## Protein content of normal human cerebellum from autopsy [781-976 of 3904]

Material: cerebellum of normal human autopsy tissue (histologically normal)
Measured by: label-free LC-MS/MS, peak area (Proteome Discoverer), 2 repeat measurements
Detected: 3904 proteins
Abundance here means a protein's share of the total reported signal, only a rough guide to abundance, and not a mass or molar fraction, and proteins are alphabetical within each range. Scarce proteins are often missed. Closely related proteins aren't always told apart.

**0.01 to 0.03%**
Actin-binding LIM protein 1 (ABLIM1) [O14639]
Acetyl-CoA acetyltransferase, cytosolic (ACAT2) [Q9BWD1]
Neuroblast differentiation-associated protein AHNAK (AHNAK) [Q09666]
Activator of 90 kDa heat shock protein ATPase homolog 1 (AHSA1) [O95433]
Adenylate kinase 4, mitochondrial (AK4) [P27144]
A-kinase anchor protein 12 (AKAP12) [Q02952]
Aldehyde dehydrogenase X, mitochondrial (ALDH1B1) [P30837]
Delta-1-pyrroline-5-carboxylate dehydrogenase, mitochondrial (ALDH4A1) [P30038]
Ankyrin-1 (ANK1) [P16157]
Acidic leucine-rich nuclear phosphoprotein 32 family member B (ANP32B) [Q92688]
Apolipoprotein D (APOD) [P05090]
Apolipoprotein E (APOE) [P02649]
MICOS complex subunit MIC26 (APOO) [Q9BUR5]
ADP-ribosylation factor-like protein 3 (ARL3) [P36405]
ADP-ribosylation factor-like protein 8A (ARL8A) [Q96BM9]
ADP-ribosylation factor-like protein 8B (ARL8B) [Q9NVJ2]
ATP synthase F(0) complex subunit e, mitochondrial (ATP5ME) [P56385]
V-type proton ATPase subunit C 1 (ATP6V1C1) [P21283]
Biliverdin reductase A (BLVRA) [P53004]
C4b-binding protein alpha chain (C4BPA) [P04003]
Calbindin (CALB1) [P05937]
Hsp90 co-chaperone Cdc37 (CDC37) [Q16543]
Catechol O-methyltransferase (COMT) [P21964]
Cytochrome c oxidase assembly protein COX20, mitochondrial (COX20) [Q5RI15]
Quinone oxidoreductase (CRYZ) [Q08257]
Casein kinase II subunit alpha (CSNK2A1) [P68400]
Cystatin-C (CST3) [P01034]
Catenin beta-1 (CTNNB1) [P35222]
NADH-cytochrome b5 reductase 3 (CYB5R3) [P00387]
DAZ-associated protein 1 (DAZAP1) [Q96EP5]
L-xylulose reductase (DCXR) [Q7Z4W1]
D-dopachrome decarboxylase (DDT) [P30046]
Protein DEK (DEK) [P35659]
D-glutamate cyclase, mitochondrial (DGLUCY) [Q7Z3D6]
GTP-binding protein Di-Ras2 (DIRAS2) [Q96HU8]
Dihydropyrimidinase-related protein 5 (DPYSL5) [Q9BPU6]
Protein Dr1 (DR1) [Q01658]
Desmoglein-2 (DSG2) [Q14126]
Dynein light chain Tctex-type 3 (DYNLT3) [P51808]
EH domain-containing protein 1 (EHD1) [Q9H4M9]
ELAV-like protein 3 (ELAVL3) [Q14576]
ELAV-like protein 4 (ELAVL4) [P26378]
Band 4.1-like protein 2 (EPB41L2) [O43491]
Epiplakin (EPPK1) [P58107]
Erlin-1 (ERLIN1) [O75477]
Endoplasmic reticulum resident protein 29 (ERP29) [P30040]
Fatty acid-binding protein, brain (FABP7) [O15540]
Phenylalanine--tRNA ligase beta subunit (FARSB) [Q9NSD9]
Glyoxalase domain-containing protein 4 (GLOD4) [Q9HC38]
Glutaredoxin-1 (GLRX) [P35754]
Guanine nucleotide-binding protein subunit beta-5 (GNB5) [O14775]
Glucosamine-6-phosphate deaminase 1 (GNPDA1) [P46926]
Hydroxyacylglutathione hydrolase, mitochondrial (HAGH) [Q16775]
High mobility group protein HMG-I/HMG-Y (HMGA1) [P17096]
Heterogeneous nuclear ribonucleoprotein U-like protein 2 (HNRNPUL2) [Q1KMD3]
3-hydroxyacyl-CoA dehydrogenase type-2 (HSD17B10) [Q99714]
Isocitrate dehydrogenase [NAD] subunit beta, mitochondrial (IDH3B) [O43837]
Immunoglobulin heavy constant alpha 1 (IGHA1) [P01876]
Immunoglobulin heavy constant gamma 2 (IGHG2) [P01859]
Isochorismatase domain-containing protein 2 (ISOC2) [Q96AB3]
Inositol-trisphosphate 3-kinase A (ITPKA) [P23677]
Inositol-trisphosphate 3-kinase B (ITPKB) [P27987]
Protein lin-7 homolog A (LIN7A) [O14910]
Protein lin-7 homolog C (LIN7C) [Q9NUP9]
VIP36-like protein (LMAN2L) [Q9H0V9]
Prelamin-A/C (LMNA) [P02545]
Lamin-B1 (LMNB1) [P20700]
Leucine-rich repeat-containing protein 59 (LRRC59) [Q96AG4]
Cell surface glycoprotein MUC18 (MCAM) [P43121]
Calcium uniporter protein, mitochondrial (MCU) [Q8NE86]
MICOS complex subunit MIC13 (MICOS13) [Q5XKP0]
Metallothionein-1G (MT1G) [P13640]
Myosin-10 (MYH10) [P35580]
NAD(P)H-hydrate epimerase (NAXE) [Q8NCW5]
Kinetochore protein NDC80 homolog (NDC80) [O14777]
Protein NDRG3 (NDRG3) [Q9UGV2]
NADH dehydrogenase [ubiquinone] 1 alpha subcomplex subunit 8 (NDUFA8) [P51970]
NADH dehydrogenase [ubiquinone] 1 beta subcomplex subunit 11, mitochondrial (NDUFB11) [Q9NX14]
NADH dehydrogenase [ubiquinone] 1 beta subcomplex subunit 4 (NDUFB4) [O95168]
NADH dehydrogenase [ubiquinone] 1 beta subcomplex subunit 8, mitochondrial (NDUFB8) [O95169]
NADH dehydrogenase [ubiquinone] iron-sulfur protein 5 (NDUFS5) [O43920]
Putative nucleoside diphosphate kinase (NME2P1) [O60361]
NT-3 growth factor receptor (NTRK3) [Q16288]
2-oxoglutarate dehydrogenase-like, mitochondrial (OGDHL) [Q9ULD0]
Dynamin-like GTPase OPA1, mitochondrial (OPA1) [O60313]
Oxidation resistance protein 1 (OXR1) [Q8N573]
Protein disulfide-isomerase (P4HB) [P07237]
Polyadenylate-binding protein 1 (PABPC1) [P11940]
Bifunctional phosphoribosylaminoimidazole carboxylase/phosphoribosylaminoimidazole succinocarboxamide synthetase (PAICS) [P22234]
Serine/threonine-protein kinase PAK 1 (PAK1) [Q13153]
Pyruvate carboxylase, mitochondrial (PC) [P11498]
Propionyl-CoA carboxylase beta chain, mitochondrial (PCCB) [P05166]
Programmed cell death protein 6 (PDCD6) [O75340]
Chronophin (PDXP) [Q96GD0]
Membrane-associated progesterone receptor component 1 (PGRMC1) [O00264]
Phytanoyl-CoA hydroxylase-interacting protein-like (PHYHIPL) [Q96FC7]
Peroxiredoxin-4 (PRDX4) [Q13162]
Protein kinase C alpha type (PRKCA) [P17252]
Ras-related protein Rab-5B (RAB5B) [P61020]
Ras-related protein Rap-1b-like protein (RAP1BL) [A6NIZ1]
Rap1 GTPase-GDP dissociation stimulator 1 (RAP1GDS1) [P52306]
RNA-binding motif protein, X-linked-like-2 (RBMXL2) [O75526]
2-iminobutanoate/2-iminopropanoate deaminase (RIDA) [P52758]
Large ribosomal subunit protein uL24 (RPL26) [P61254]
Ribosomal protein uL24-like (RPL26L1) [Q9UNX3]
Large ribosomal subunit protein uL10 (RPLP0) [P05388]
Ubiquitin-ribosomal protein eS31 fusion protein (RPS27A) [P62979]
RNA transcription, translation and transport factor protein (RTRAF) [Q9Y224]
Protein RUFY3 (RUFY3) [Q7L099]
Secretagogin (SCGN) [O76038]
Splicing factor 3B subunit 3 (SF3B3) [Q15393]
Excitatory amino acid transporter 4 (SLC1A6) [P48664]
Sodium/calcium exchanger 2 (SLC8A2) [Q9UPR5]
Structural maintenance of chromosomes protein 1A (SMC1A) [Q14683]
Small nuclear ribonucleoprotein Sm D3 (SNRPD3) [P62318]
Sorbitol dehydrogenase (SORD) [Q00796]
Signal recognition particle 9 kDa protein (SRP9) [P49458]
Serine/arginine-rich splicing factor 1 (SRSF1) [Q07955]
Protein phosphatase Slingshot homolog 3 (SSH3) [Q8TE77]
DNA topoisomerase 1 (TOP1) [P11387]
Protein tweety homolog 1 (TTYH1) [Q9H313]
Ubiquitin-conjugating enzyme E2 L5 (UBE2L5) [A0A1B0GUS4]
Ubiquitin-fold modifier 1 (UFM1) [P61960]
Cytochrome b-c1 complex subunit 7 (UQCRB) [P14927]
pre-mRNA 3' end processing protein WDR33 (WDR33) [Q9C0J8]

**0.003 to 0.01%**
Alpha-2-macroglobulin (A2M) [P01023]
Palmitoyl-protein thioesterase ABHD10, mitochondrial (ABHD10) [Q9NUJ1]
Long-chain-fatty-acid--CoA ligase 5 (ACSL5) [Q9ULC5]
Actin-related protein 2 (ACTR2) [P61160]
Acidic leucine-rich nuclear phosphoprotein 32 family member E (ANP32E) [Q9BTT0]
PRA1 family protein 3 (ARL6IP5) [O75915]
Actin-related protein 2/3 complex subunit 1A (ARPC1A) [Q92747]
V-type proton ATPase subunit F (ATP6V1F) [Q16864]
Basigin (BSG) [P35613]
Complement C4-A (C4A) [P0C0L4]
Complement C4-B (C4B) [P0C0L5]
Calpain small subunit 2 (CAPNS2) [Q96L46]
Cadherin-2 (CDH2) [P19022]
Contactin-associated protein 1 (CNTNAP1) [P78357]
COP9 signalosome complex subunit 3 (COPS3) [Q9UNS2]
Coactosin-like protein (COTL1) [Q14019]
Cathepsin B (CTSB) [P07858]
Protein CutA (CUTA) [O60888]
Aspartate--tRNA ligase, cytoplasmic (DARS1) [P14868]
Probable ATP-dependent RNA helicase DDX6 (DDX6) [P26196]
Auxilin (DNAJC6) [O75061]
Desmocollin-2 (DSC2) [Q02487]
Erlin-2 (ERLIN2) [O94905]
Gamma-aminobutyric acid receptor subunit beta-2 (GABRB2) [P47870]
Glucosamine-6-phosphate deaminase 2 (GNPDA2) [Q8TDQ7]
Tyrosine-protein kinase HCK (HCK) [P08631]
Heme-binding protein 1 (HEBP1) [Q9NRV9]
Hypoxanthine-guanine phosphoribosyltransferase (HPRT1) [P00492]
Uncharacterized protein KIAA0513 (KIAA0513) [O60268]
Amine oxidase [flavin-containing] B (MAOB) [P27338]
Dual specificity mitogen-activated protein kinase kinase 1 (MAP2K1) [Q02750]
Microtubule-associated protein 4 (MAP4) [P27816]
Glutathione S-transferase 3, mitochondrial (MGST3) [O14880]
Mitochondrial pyruvate carrier 2 (MPC2) [O95563]
Myosin-9 (MYH9) [P35579]
Myosin regulatory light chain 12A (MYL12A) [P19105]
Neurocan core protein (NCAN) [O14594]
Ubiquitin-like protein NEDD8 (NEDD8) [Q15843]
Non-POU domain-containing octamer-binding protein (NONO) [Q15233]
RNA-binding protein Nova-2 (NOVA2) [Q9UNW9]
NSFL1 cofactor p47 (NSFL1C) [Q9UNZ2]
Proliferation-associated protein 2G4 (PA2G4) [Q9UQ80]
Programmed cell death 6-interacting protein (PDCD6IP) [Q8WUM4]
Prefoldin subunit 2 (PFDN2) [Q9UHV9]
Prefoldin subunit 4 (PFDN4) [Q9NQP4]
Phospholipid phosphatase 3 (PLPP3) [O14495]
Mitochondrial-processing peptidase subunit beta (PMPCB) [O75439]
Protein phosphatase 1 regulatory subunit 14A (PPP1R14A) [Q96A00]
PRA1 family protein 2 (PRAF2) [O60831]
Protein kinase C beta type (PRKCB) [P05771]
Phosphoserine aminotransferase (PSAT1) [Q9Y617]
Polypyrimidine tract-binding protein 2 (PTBP2) [Q9UKA9]
Ras-related protein Rab-5A (RAB5A) [P20339]
Small ribosomal subunit protein RACK1 (RACK1) [P63244]
UV excision repair protein RAD23 homolog B (RAD23B) [P54727]
Ran-specific GTPase-activating protein (RANBP1) [P43487]
Replication protein A 14 kDa subunit (RPA3) [P35244]
Large ribosomal subunit protein uL15 (RPL27A) [P46776]
Large ribosomal subunit protein eL30 (RPL30) [P62888]
Large ribosomal subunit protein eL38 (RPL38) [P63173]
Small ribosomal subunit protein eS1 (RPS3A) [P61247]
Protein associated with UVRAG as autophagy enhancer (RUBCNL) [Q9H714]
Succinate dehydrogenase [ubiquinone] iron-sulfur subunit, mitochondrial (SDHB) [P21912]
Serine/arginine-rich splicing factor 5 (SRSF5) [Q13243]
Stathmin-2 (STMN2) [Q93045]
Syntaxin-7 (STX7) [O15400]
TAR DNA-binding protein 43 (TARDBP) [Q13148]
Tumor protein D52 (TPD52) [P55327]
SUMO-conjugating enzyme UBC9 (UBE2I) [P63279]
Vesicle-associated membrane protein-associated protein A (VAPA) [Q9P0L0]
Vacuolar protein sorting-associated protein 29 (VPS29) [Q9UBQ0]